Metabolites identified in cultured Penicillium mycelium by positive-mode LC-MS/MS

Mycelium of a Penicillium fungus, isolated as a plant endophyte, was grown in culture and harvested at times from one day to one month. Extracts were profiled by liquid chromatography with tandem mass spectrometry in positive ionization mode, and compounds were named by matching fragment spectra to reference libraries.

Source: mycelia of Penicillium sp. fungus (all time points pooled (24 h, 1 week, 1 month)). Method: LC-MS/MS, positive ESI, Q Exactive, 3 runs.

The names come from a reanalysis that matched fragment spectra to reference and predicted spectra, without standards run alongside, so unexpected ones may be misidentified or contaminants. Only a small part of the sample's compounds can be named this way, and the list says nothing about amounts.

Name,Runs found in
CDP-choline,3/3
Glycerophosphocholine,3/3
Guanine,3/3
Lumichrome,3/3
N6-Succinyladenosine,3/3
Pantothenic acid,3/3
Riboflavin,3/3
Uracil,3/3
Argininosuccinic acid,2/3
Asp-Phe,2/3
Cinnamic acid,2/3
Cyclo(Trp-Pro),2/3
Methionine,2/3
N-Acetylglutamic acid,2/3
N1-Acetylspermidine,2/3
Phosphocholine,2/3
S-Adenosylmethionine,2/3
Spermidine,2/3
Valylproline,2/3

Riboflavin and its photodegradation product lumichrome were matched, along with choline-containing lipid precursors and polyamines. Cyclo(Trp-Pro), a diketopiperazine of the kind commonly made by Penicillium and Aspergillus species, is a typical fungal secondary metabolite.